# Trypanosoma cruzi I/6 autoantigen, putative (Tc00.1047053508323.100)

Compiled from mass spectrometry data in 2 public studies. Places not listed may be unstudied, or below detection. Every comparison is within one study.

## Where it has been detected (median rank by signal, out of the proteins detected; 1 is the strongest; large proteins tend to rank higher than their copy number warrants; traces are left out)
• epimastigotes | #98 of 7500 (1 study)
• trypomastigotes | #110 of 3400 (1 study)
• amastigotes | #160 of 4700 (1 study)
• cultured cells | #140 of 1900 (1 study)
• cultured cells | #150 of 1900 (1 study)